## Proteome of kidney cortex and medulla from lactating Holstein dairy cows [1-276 of 5244]

Kidneys were collected at slaughter from lactating German Holstein cows that had been selected for persistently high or low urea levels in their milk. Samples of renal cortex and medulla were ground together, so the material mixes proximal and distal tubules, collecting ducts, glomeruli and vessels. Both milk urea groups are combined here to describe the overall protein content of the bovine kidney.

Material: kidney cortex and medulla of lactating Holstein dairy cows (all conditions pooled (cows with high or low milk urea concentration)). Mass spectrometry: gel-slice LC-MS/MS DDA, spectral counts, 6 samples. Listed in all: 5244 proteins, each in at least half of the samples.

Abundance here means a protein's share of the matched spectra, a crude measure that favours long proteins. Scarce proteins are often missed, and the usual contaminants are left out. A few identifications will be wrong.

1. Albumin (ALB)	7800 ppm
2. ATP synthase F(1) complex catalytic subunit beta, mitochondrial (ATP5F1B)	6800 ppm
3. ATP synthase F(1) complex subunit alpha, mitochondrial (ATP5F1A)	6800 ppm
4. Methanethiol oxidase (SELENBP1)	5900 ppm
5. Sodium/potassium-transporting ATPase subunit alpha-1 (ATP1A1)	5700 ppm
6. Actin, cytoplasmic 1 (ACTB)	5600 ppm
7. Low-density lipoprotein receptor-related protein 2 (LRP2)	5400 ppm
8. 60 kDa heat shock protein, mitochondrial (HSPD1)	5000 ppm
9. Fructose-bisphosphate aldolase B (ALDOB)	4700 ppm
10. Glyceraldehyde-3-phosphate dehydrogenase (GAPDH)	4300 ppm
11. Medium-chain specific acyl-CoA dehydrogenase, mitochondrial (ACADM)	4100 ppm
12. Peroxisomal bifunctional enzyme (EHHADH)	3900 ppm
13. Alpha-enolase (ENO1)	3900 ppm
14. Aldehyde dehydrogenase, mitochondrial (ALDH2)	3600 ppm
15. Pyruvate carboxylase, mitochondrial (PC)	3600 ppm
16. Catalase (CAT)	3600 ppm
17. Hemoglobin subunit beta (HBB)	3500 ppm
18. Myosin-9 (MYH9)	3500 ppm
19. Methylmalonate-semialdehyde/malonate-semialdehyde dehydrogenase [acylating], mitochondrial (ALDH6A1)	3400 ppm
20. Succinyl-CoA:3-ketoacid-coenzyme A transferase (OXCT1)	3200 ppm
21. Spectrin alpha chain, non-erythrocytic 1 (SPTAN1)	3100 ppm
22. Cytoplasmic dynein 1 heavy chain 1 (DYNC1H1)	3100 ppm
23. Hemoglobin subunit alpha (HBA)	3100 ppm
24. Tubulin beta-4B chain (TUBB4B)	3100 ppm
25. Aconitate hydratase, mitochondrial (ACO2)	3000 ppm
26. Vimentin (VIM)	3000 ppm
27. Argininosuccinate synthase (ASS1)	3000 ppm
28. Tubulin alpha-1B chain (P81947)	3000 ppm
29. Cytosolic non-specific dipeptidase (CNDP2)	2900 ppm
30. ADP/ATP translocase 3 (SLC25A6)	2900 ppm
31. Calbindin (CALB1)	2900 ppm
32. Fructose-1,6-bisphosphatase 1 (FBP1)	2900 ppm
33. Flavin-containing monooxygenase 3 (FMO3)	2800 ppm
34. Phosphoenolpyruvate carboxykinase (PCK2)	2800 ppm
35. Clathrin heavy chain 1 (CLTC)	2800 ppm
36. Talin 1 (TLN1)	2800 ppm
37. Acyl-coenzyme A synthetase ACSM1, mitochondrial (ACSM1)	2800 ppm
38. Spectrin beta chain (SPTBN1)	2800 ppm
39. Enoyl-CoA hydratase, mitochondrial (ECHS1)	2700 ppm
40. Elongation factor 1-alpha 1 (EEF1A1)	2700 ppm
41. L-lactate dehydrogenase B chain (LDHB)	2700 ppm
42. Heat shock protein HSP 90-alpha (HSP90AA1)	2700 ppm
43. enoyl-CoA hydratase (HADHA)	2700 ppm
44. 3-ketoacyl-CoA thiolase, mitochondrial (ACAA2)	2700 ppm
45. Isocitrate dehydrogenase [NADP], mitochondrial (IDH2)	2700 ppm
46. Acetyl-CoA acyltransferase 1 (ACAA1)	2700 ppm
47. Amine oxidase [flavin-containing] B (MAOB)	2600 ppm
48. Stress-70 protein, mitochondrial (HSPA9)	2600 ppm
49. Filamin B (FLNB)	2600 ppm
50. Phosphoglycerate kinase 1 (PGK1)	2500 ppm
51. Plectin (PLEC)	2500 ppm
52. Peroxiredoxin-6 (PRDX6)	2400 ppm
53. Ezrin (EZR)	2400 ppm
54. Carboxylic ester hydrolase (BREH1)	2300 ppm
55. Delta-1-pyrroline-5-carboxylate dehydrogenase, mitochondrial (ALDH4A1)	2300 ppm
56. Hydroxyacyl-coenzyme A dehydrogenase, mitochondrial (HADH)	2300 ppm
57. Cytoplasmic aconitate hydratase (ACO1)	2200 ppm
58. Aminopeptidase N (ANPEP)	2200 ppm
59. Cytosol aminopeptidase (LAP3)	2200 ppm
60. 10-formyltetrahydrofolate dehydrogenase (ALDH1L1)	2200 ppm
61. Glutamate dehydrogenase 1, mitochondrial (GLUD1)	2200 ppm
62. Succinate-CoA ligase subunit beta (LOC283398)	2200 ppm
63. Heat shock cognate 71 kDa protein (HSPA8)	2200 ppm
64. Malate dehydrogenase, mitochondrial (MDH2)	2200 ppm
65. Dihydropyrimidinase (DPYS)	2100 ppm
66. Vinculin (VCL)	2100 ppm
67. Adenosylhomocysteinase (AHCY)	2100 ppm
68. Filamin A (FLNA)	2100 ppm
69. NAD(P) transhydrogenase, mitochondrial (NNT)	2100 ppm
70. Complement C3 (C3)	2100 ppm
71. Peroxisomal multifunctional enzyme type 2 (HSD17B4)	2000 ppm
72. Dipeptidyl peptidase 4 (DPP4)	2000 ppm
73. Isocitrate dehydrogenase [NADP] cytoplasmic (IDH1)	2000 ppm
74. Glutathione S-transferase A1 (GSTA1)	2000 ppm
75. Glycine amidinotransferase, mitochondrial (GATM)	2000 ppm
76. N-acyl-aliphatic-L-amino acid amidohydrolase (ACY1)	1900 ppm
77. Serotransferrin (TF)	1900 ppm
78. Endoplasmic reticulum chaperone BiP (HSPA5)	1900 ppm
79. Trifunctional enzyme subunit beta, mitochondrial (HADHB)	1900 ppm
80. AHNAK nucleoprotein (AHNAK)	1900 ppm
81. Fibrinogen alpha chain (FGA)	1800 ppm
82. Succinate dehydrogenase [ubiquinone] flavoprotein subunit, mitochondrial (SDHA)	1800 ppm
83. L-serine deaminase (SDSL)	1800 ppm
84. Keratin, type II cytoskeletal 8 (LOC515823)	1800 ppm
85. Endoplasmin (HSP90B1)	1800 ppm
86. Cadherin-16 (CDH16)	1800 ppm
87. Villin-1 (VIL1)	1800 ppm
88. Zeta-crystallin (CRYZ)	1700 ppm
89. Heat shock protein beta-1 (HSPB1)	1700 ppm
90. Glycerol-3-phosphate dehydrogenase [NAD(+)], cytoplasmic (GPD1)	1700 ppm
91. Neprilysin (MME)	1600 ppm
92. 4-trimethylaminobutyraldehyde dehydrogenase (ALDH9A1)	1600 ppm
93. Acetyl-CoA acetyltransferase, mitochondrial (ACAT1)	1600 ppm
94. Alpha-actinin-4 (ACTN4)	1600 ppm
95. 14-3-3 protein epsilon (YWHAE)	1600 ppm
96. Malate dehydrogenase, cytoplasmic (MDH1)	1600 ppm
97. Glucose-6-phosphate isomerase (GPI)	1600 ppm
98. Elongation factor 2 (EEF2)	1600 ppm
99. Cubilin (CUBN)	1600 ppm
100. Dipeptidase 1 (DPEP1)	1600 ppm
101. Dimethylglycine dehydrogenase (DMGDH)	1600 ppm
102. Prostaglandin reductase 1 (PTGR1)	1500 ppm
103. Carbonyl reductase [NADPH] 1 (CBR1)	1500 ppm
104. Na(+)/H(+) exchange regulatory cofactor NHE-RF1 (NHERF1)	1500 ppm
105. Acyl-CoA synthetase short-chain family member 3, mitochondrial (ACSS3)	1500 ppm
106. Ig-like domain-containing protein (A0AAA9T0J6)	1500 ppm
107. Pyruvate kinase (PKM2)	1500 ppm
108. Ras GTPase-activating-like protein IQGAP1 (IQGAP1)	1500 ppm
109. C-1-tetrahydrofolate synthase, cytoplasmic (MTHFD1)	1500 ppm
110. Aldehyde dehydrogenase 1A1 (ALDH1A1)	1500 ppm
111. Fumarate hydratase, mitochondrial (FH)	1500 ppm
112. Myosin-11 (MYH11)	1500 ppm
113. Heterogeneous nuclear ribonucleoprotein M (HNRNPM)	1500 ppm
114. Oxaloacetate tautomerase FAHD2A, mitochondrial (FAHD2A)	1500 ppm
115. Ubiquitin-ribosomal protein eS31 fusion protein (RPS27A)	1500 ppm
116. Solute carrier family 25 member 3 (SLC25A3)	1400 ppm
117. Na(+)/H(+) exchange regulatory cofactor NHE-RF3 (PDZK1)	1400 ppm
118. Plastin-3 (PLS3)	1400 ppm
119. Phosphatidylethanolamine-binding protein 1 (PEBP1)	1400 ppm
120. Propionyl-CoA carboxylase alpha chain, mitochondrial (PCCA)	1400 ppm
121. 2-oxoglutarate dehydrogenase complex component E1 (OGDH)	1400 ppm
122. Transketolase (TKT)	1400 ppm
123. MICOS complex subunit MIC60 (IMMT)	1300 ppm
124. Sodium/potassium-transporting ATPase subunit beta (ATP1B1)	1300 ppm
125. Heat shock 70 kDa protein 1B (HSPA1B)	1300 ppm
126. Sorting nexin-2 (SNX2)	1300 ppm
127. Stalled ribosome sensor GCN1 (GCN1)	1300 ppm
128. Transgelin-2 (TAGLN2)	1200 ppm
129. Dihydropyrimidine dehydrogenase [NADP(+)] (DPYD)	1200 ppm
130. Transitional endoplasmic reticulum ATPase (VCP)	1200 ppm
131. 3-hydroxyanthranilate 3,4-dioxygenase (HAAO)	1200 ppm
132. Long-chain-fatty-acid--CoA ligase (ACSL1)	1200 ppm
133. Rab GDP dissociation inhibitor beta (GDI2)	1200 ppm
134. Triosephosphate isomerase (TPI1)	1200 ppm
135. Aldo-keto reductase family 1 member A1 (AKR1A1)	1200 ppm
136. Kynurenine 3-monooxygenase (KMO)	1200 ppm
137. Protein disulfide-isomerase (P4HB)	1200 ppm
138. Glycine N-acyltransferase (GLYAT)	1200 ppm
139. Peptidyl-prolyl cis-trans isomerase A (PPIA)	1200 ppm
140. Protein disulfide-isomerase A3 (PDIA3)	1200 ppm
141. ATP synthase peripheral stalk subunit b, mitochondrial (ATP5PB)	1200 ppm
142. Peroxiredoxin-1 (PRDX1)	1200 ppm
143. Dehydrogenase/reductase SDR family member 4 (DHRS4)	1200 ppm
144. Hydroxysteroid dehydrogenase-like protein 2 (HSDL2)	1200 ppm
145. Leucine-rich PPR motif-containing protein, mitochondrial (LRPPRC)	1200 ppm
146. Thiosulfate sulfurtransferase (TST)	1200 ppm
147. Cathepsin D (CTSD)	1100 ppm
148. Heterogeneous nuclear ribonucleoprotein K (HNRNPK)	1100 ppm
149. Aldo-keto reductase family 7 member A2 (AKR7A2)	1100 ppm
150. Superoxide dismutase [Cu-Zn] (SOD1)	1100 ppm
151. Peroxisomal acyl-coenzyme A oxidase 1 (ACOX1)	1100 ppm
152. EH domain-containing protein 1 (EHD1)	1100 ppm
153. D-3-phosphoglycerate dehydrogenase (PHGDH)	1100 ppm
154. Electrogenic sodium bicarbonate cotransporter 1 (SLC4A4)	1100 ppm
155. ATP synthase F(1) complex subunit gamma, mitochondrial (ATP5F1C)	1100 ppm
156. Glutaryl-CoA dehydrogenase, mitochondrial (GCDH)	1100 ppm
157. Alanine--glyoxylate aminotransferase (AGXT)	1100 ppm
158. Creatine kinase B-type (CKB)	1100 ppm
159. Dihydrolipoyllysine-residue succinyltransferase component of 2-oxoglutarate dehydrogenase complex, mitochondrial (DLST)	1100 ppm
160. Mitochondrial peptide methionine sulfoxide reductase (MSRA)	1100 ppm
161. Early endosome antigen 1 (EEA1)	1100 ppm
162. Triokinase/FMN cyclase (TKFC)	1100 ppm
163. medium-chain acyl-CoA ligase (ACSM3)	1000 ppm
164. Glutamyl aminopeptidase (ENPEP)	1000 ppm
165. Bifunctional purine biosynthesis protein ATIC (ATIC)	1000 ppm
166. Nestin (NES)	1000 ppm
167. Alpha-crystallin B chain (CRYAB)	1000 ppm
168. Calreticulin (CALR)	1000 ppm
169. Carbonic anhydrase 2 (CA2)	1000 ppm
170. Phosphoenolpyruvate carboxykinase, cytosolic [GTP] (PCK1)	1000 ppm
171. Ubiquitin-like modifier-activating enzyme 1 (UBA1)	1000 ppm
172. Glutathione S-transferase P (GSTP1)	1000 ppm
173. Elongation factor Tu, mitochondrial (TUFM)	1000 ppm
174. Aspartate aminotransferase, mitochondrial (GOT2)	1000 ppm
175. Sterol carrier protein 2 (SCP2)	990 ppm
176. 3-hydroxyacyl-CoA dehydrogenase type-2 (HSD17B10)	990 ppm
177. Non-selective voltage-gated ion channel VDAC1 (VDAC1)	990 ppm
178. Alpha-2-macroglobulin (A2M)	990 ppm
179. N(G),N(G)-dimethylarginine dimethylaminohydrolase 1 (DDAH1)	980 ppm
180. Beta-ureidopropionase 1 (UPB1)	980 ppm
181. Ferritin light chain (FTL)	980 ppm
182. Fructose-bisphosphate aldolase (ALDOA)	980 ppm
183. Acyl-CoA dehydrogenase family member 10 (LOC511425)	980 ppm
184. Synaptic vesicle membrane protein VAT-1 homolog (VAT1)	980 ppm
185. Succinate--CoA ligase [ADP/GDP-forming] subunit alpha, mitochondrial (SUCLG1)	980 ppm
186. Short-chain specific acyl-CoA dehydrogenase, mitochondrial (ACADS)	980 ppm
187. Transgelin (TAGLN)	980 ppm
188. NADH-ubiquinone oxidoreductase 75 kDa subunit, mitochondrial (NDUFS1)	980 ppm
189. Phosphoglycerate mutase 1 (PGAM1)	970 ppm
190. Cytochrome b-c1 complex subunit 2, mitochondrial (UQCRC2)	970 ppm
191. Parkinson disease protein 7 homolog (PARK7)	960 ppm
192. Fumarylacetoacetase (FAH)	960 ppm
193. medium-chain acyl-CoA ligase (ACSM2A)	960 ppm
194. Dihydrolipoyl dehydrogenase, mitochondrial (DLD)	960 ppm
195. Actin, aortic smooth muscle (ACTA2)	960 ppm
196. Serpin B6 (SERPINB6)	960 ppm
197. DAB adaptor protein 2 (DAB2)	950 ppm
198. Protein NDRG1 (NDRG1)	940 ppm
199. Argininosuccinate lyase (ASL)	940 ppm
200. 2-iminobutanoate/2-iminopropanoate deaminase (RIDA)	940 ppm
201. Isovaleryl-CoA dehydrogenase, mitochondrial (IVD)	940 ppm
202. Electron transfer flavoprotein subunit alpha, mitochondrial (ETFA)	930 ppm
203. IQ motif containing GTPase activating protein 2 (IQGAP2)	930 ppm
204. Propionyl-CoA carboxylase beta chain, mitochondrial (PCCB)	930 ppm
205. Delta(3,5)-Delta(2,4)-dienoyl-CoA isomerase, mitochondrial (ECH1)	930 ppm
206. Very long-chain specific acyl-CoA dehydrogenase, mitochondrial (ACADVL)	920 ppm
207. Bifunctional glutamate/proline--tRNA ligase (EPRS1)	920 ppm
208. Lon protease homolog, mitochondrial (LONP1)	920 ppm
209. Non-selective voltage-gated ion channel VDAC2 (VDAC2)	920 ppm
210. Unconventional myosin-VI (MYO6)	910 ppm
211. KRT18 protein (KRT18)	910 ppm
212. Prohibitin-2 (PHB2)	910 ppm
213. Protein disulfide-isomerase A4 (PDIA4)	900 ppm
214. Cordon-bleu WH2 repeat protein like 1 (COBLL1)	900 ppm
215. NADH-cytochrome b5 reductase 3 (CYB5R3)	890 ppm
216. Myosin-10 (MYH10)	890 ppm
217. Epoxide hydrolase 2 (EPHX2)	890 ppm
218. IGL@ protein (IGL@)	890 ppm
219. Peroxiredoxin-2 (PRDX2)	890 ppm
220. Profilin-1 (PFN1)	880 ppm
221. Methylmalonyl-CoA mutase, mitochondrial (MMUT)	880 ppm
222. UDP-glucuronosyltransferase (LOC100138908)	880 ppm
223. Apolipoprotein A-I (APOA1)	880 ppm
224. Neutral alpha-glucosidase AB (GANAB)	880 ppm
225. Phosphoserine aminotransferase (PSAT1)	870 ppm
226. Carnitine O-palmitoyltransferase 2, mitochondrial (CPT2)	870 ppm
227. 2-aminomuconic semialdehyde dehydrogenase (ALDH8A1)	860 ppm
228. Serine hydroxymethyltransferase, cytosolic (SHMT1)	860 ppm
229. Heat shock 70 kDa protein 12A (HSPA12A)	860 ppm
230. 4-hydroxy-2-oxoglutarate aldolase, mitochondrial (HOGA1)	850 ppm
231. Alpha-aminoadipic semialdehyde dehydrogenase (ALDH7A1)	830 ppm
232. Cytochrome b-c1 complex subunit 1, mitochondrial (UQCRC1)	830 ppm
233. Cullin-associated NEDD8-dissociated protein 1 (CAND1)	830 ppm
234. Glycerol kinase (GK)	820 ppm
235. Calnexin (CANX)	810 ppm
236. Cytochrome P450, family 4, subfamily A, polypeptide 11 (CYP4A11)	810 ppm
237. ATP synthase peripheral stalk subunit OSCP, mitochondrial (ATP5PO)	810 ppm
238. Heterogeneous nuclear ribonucleoproteins A2/B1 (HNRNPA2B1)	810 ppm
239. L-caldesmon (Q8HYY3)	810 ppm
240. Succinate dehydrogenase [ubiquinone] iron-sulfur subunit, mitochondrial (SDHB)	810 ppm
241. Serine/threonine-protein phosphatase 2A 65 kDa regulatory subunit A alpha isoform (PPP2R1A)	810 ppm
242. Sorbitol dehydrogenase (SORD)	800 ppm
243. Lipopolysaccharide-responsive and beige-like anchor protein (LRBA)	800 ppm
244. Epoxide hydrolase 1 (EPHX1)	800 ppm
245. Apoptosis-inducing factor 1, mitochondrial (AIFM1)	790 ppm
246. Endopin 2B (Q5J801)	790 ppm
247. Mitochondrial proton/calcium exchanger protein (LETM1)	790 ppm
248. Short/branched chain specific acyl-CoA dehydrogenase, mitochondrial (ACADSB)	780 ppm
249. T-complex protein 1 subunit theta (CCT8)	780 ppm
250. Angiotensin-converting enzyme (ACE)	780 ppm
251. LIM and SH3 domain protein 1 (LASP1)	780 ppm
252. B-cell receptor-associated protein (BCAP31)	770 ppm
253. Dynamin-like GTPase OPA1, mitochondrial (OPA1)	770 ppm
254. Citrate synthase, mitochondrial (CS)	770 ppm
255. Annexin A4 (ANXA4)	770 ppm
256. Heat shock 70 kDa protein 4 (HSPA4)	770 ppm
257. Transthyretin (TTR)	770 ppm
258. Aspartate aminotransferase, cytoplasmic (GOT1)	770 ppm
259. cAMP-dependent protein kinase type II-alpha regulatory subunit (PRKAR2A)	770 ppm
260. Adenylate kinase 2, mitochondrial (AK2)	770 ppm
261. Isoaspartyl peptidase/L-asparaginase (ASRGL1)	760 ppm
262. Phenazine biosynthesis-like domain-containing protein (PBLD)	750 ppm
263. PGM2 protein (PGM2)	750 ppm
264. GTP:AMP phosphotransferase AK3, mitochondrial (AK3)	750 ppm
265. Mitochondrial inner membrane m-AAA protease component AFG3L2 (AFG3L2)	750 ppm
266. Alpha-aminoadipic semialdehyde synthase, mitochondrial (AASS)	750 ppm
267. Electron transfer flavoprotein subunit beta (ETFB)	740 ppm
268. N-acetyltaurine hydrolase (PTER)	740 ppm
269. Adenylyl cyclase-associated protein 1 (CAP1)	740 ppm
270. Heat shock protein HSP 90-beta (HSP90AB1)	740 ppm
271. Ankyrin 3 (ANK3)	730 ppm
272. Carnitine O-palmitoyltransferase 1, muscle isoform (CPT1A)	720 ppm
273. Cofilin-1 (CFL1)	720 ppm
274. 17beta-estradiol 17-dehydrogenase (A0A088QMV3)	720 ppm
275. Catenin alpha-1 (CTNNA1)	710 ppm
276. Alcohol dehydrogenase class-3 (ADH5)	710 ppm

The most abundant proteins are typical of the proximal tubule: the endocytic receptor megalin (LRP2), the gluconeogenic enzymes fructose-bisphosphatase 1, mitochondrial phosphoenolpyruvate carboxykinase and aldolase B, and many mitochondrial and peroxisomal fatty-acid oxidation enzymes, along with the Na+/K+-ATPase that drives tubular reabsorption. Calbindin points to distal tubule segments, and argininosuccinate synthase reflects the kidney's role in arginine synthesis. Albumin and haemoglobins come at least partly from blood and filtered plasma retained in the tissue, and spectral counting tends to favour very large proteins such as megalin and dynein heavy chain.